## Bos taurus LTBP2, Latent-transforming growth factor beta-binding protein 2 [Q28019]

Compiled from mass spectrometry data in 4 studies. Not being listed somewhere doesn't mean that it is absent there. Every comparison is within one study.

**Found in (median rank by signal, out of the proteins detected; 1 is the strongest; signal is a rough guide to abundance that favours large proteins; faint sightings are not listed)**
- vitreous humor: #360 of 1200 (1 study)
- myoblasts: #2400 of 4800 (1 study)

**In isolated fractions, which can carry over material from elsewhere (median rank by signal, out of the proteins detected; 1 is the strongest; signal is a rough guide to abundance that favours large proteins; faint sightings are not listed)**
- ovarian medulla, decellularized extracellular matrix: #360 of 2200 (1 study)

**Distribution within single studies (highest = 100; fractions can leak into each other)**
- ovarian medulla decellularized extracellular matrix 100, ovarian cortex decellularized extracellular matrix 54, oviduct decellularized extracellular matrix 23

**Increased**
- TNFα/IL-6/sIL-6R cytokines vs untreated [culture medium of knee articular cartilage explants from 1-2-week-old calves]: 6.2-fold (n=3)
- injury plus cytokines vs untreated [culture medium of knee articular cartilage explants from 1-2-week-old calves]: 11-fold (n=3)

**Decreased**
- dexamethasone vs untreated [culture medium of knee articular cartilage explants from 1-2-week-old calves]: 3.1-fold (n=3)

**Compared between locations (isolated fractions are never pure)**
- endometrium vs oviduct [Bos taurus decellularized extracellular matrix]: 8.3-fold lower (n=10)
- ovarian cortex vs ovarian medulla [Bos taurus decellularized extracellular matrix]: 1.8-fold lower (n=10)